**Synechococcus sp. WH8109 infected with nblA-deleted versus wild-type cyanophage S-TIP37, third sampling point**

Marine Synechococcus sp. WH8109 cultures were infected with the T7-like cyanophage S-TIP37. Some cultures received the wild-type phage and others a mutant from which the phage nblA gene had been removed. In cyanobacteria, NblA marks the phycobilisome, the main light-harvesting antenna, for proteolytic degradation, and the phage copy is thought to redirect host resources during infection. Whole-cell proteomes were compared at the third of five sampling points.

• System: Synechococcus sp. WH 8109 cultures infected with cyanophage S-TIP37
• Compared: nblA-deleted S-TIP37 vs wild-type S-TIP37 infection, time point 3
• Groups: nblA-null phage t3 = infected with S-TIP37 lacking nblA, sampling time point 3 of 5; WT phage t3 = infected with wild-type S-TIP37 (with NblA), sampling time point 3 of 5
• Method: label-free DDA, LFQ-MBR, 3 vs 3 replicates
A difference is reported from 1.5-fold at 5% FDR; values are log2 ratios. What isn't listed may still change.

Of 1564 proteins compared, 1 was higher and 14 lower in “nblA-null phage t3” than in “WT phage t3”.

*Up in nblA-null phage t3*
• Syncc8109_2539, Uncharacterized protein [W0H1X5]: +1.1, 3/3 agree, q=0.05

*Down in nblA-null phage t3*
• STIP37_47, Uncharacterized protein [A0A345AYC6]: -1.6, 3/3 agree, q=0.01
• Syncc8109_0308, Protein family PM-3 [W0GRF8]: -1.5, 3/3 agree, q=0.02
• STIP37_51, Uncharacterized protein [A0A345AYC9]: -1.2, 3/3 agree, q=0.01
• STIP37_52, Neck protein [A0A345AYD0]: -1.0, 3/3 agree, q=0.05
• Syncc8109_1476, Generic methyl-transferase [W0GXV7]: -0.9, 3/3 agree, q=0.02
• Syncc8109_0136, Uncharacterized protein [W0GVH7]: -0.9, 3/3 agree, q=0.04
• STIP37_17B, DNA-directed DNA polymerase [A0A345AYD5]: -0.9, 3/3 agree, q=0.04
• STIP37_40, Major tropism determinant N-terminal domain-containing protein [A0A345AYC0]: -0.8, 3/3 agree, q=0.02
• STIP37_42, 2OG-Fe(II) oxygenase superfamily protein [A0A345AYC2]: -0.7, 3/3 agree, q=0.02
• psbB, Photosystem II CP47 reaction center protein [W0GV42]: -0.7, 3/3 agree, q=0.02
• STIP37_49, Gp49 [A0A345AYC8]: -0.7, 3/3 agree, q=0.05
• Syncc8109_2373, Rho termination factor-like N-terminal domain-containing protein [W0GWR4]: -0.7, 3/3 agree, q=0.04
• Syncc8109_0883, SpoVT-AbrB domain-containing protein [W0GSV4]: -0.6, 3/3 agree, q=0.04

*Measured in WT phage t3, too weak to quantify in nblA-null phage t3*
• nblA, CURATED: Phycobilisome degradation protein NblA [STIP37_NBLA]: 3/3 replicates

The NblA protein was detected only in cells infected with the wild-type phage, which is consistent with the deletion. Several phage proteins are lower in the mutant infection, including the neck protein, the tropism determinant and the uncharacterized STIP37_47 and STIP37_51, as is the photosystem II core protein CP47. The two infections may be at somewhat different stages of the phage life cycle, so part of the difference could reflect infection timing rather than a direct effect of NblA.